# Cavia porcellus AlphaB-crystallin (Cryab)

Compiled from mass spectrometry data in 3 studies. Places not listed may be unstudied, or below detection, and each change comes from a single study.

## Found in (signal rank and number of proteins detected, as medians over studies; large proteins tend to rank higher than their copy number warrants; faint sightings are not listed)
• cochlea; no. 91 of 1300 (1 study)
• sclera; no. 1100 of 6100 (1 study)
• choroid; no. 2000 of 6700 (1 study)
• retina; no. 3700 of 6600 (1 study)

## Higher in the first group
• aortic constriction plus isoproterenol heart failure vs sham control, in left ventricle free wall of guinea pig hearts: 1.4-fold (n=4)

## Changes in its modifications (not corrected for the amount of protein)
• S139 phosphorylation (NP_001166547.1): aortic constriction plus isoproterenol heart failure vs sham control, in left ventricle free wall of guinea pig hearts: 1.7-fold lower (n=4)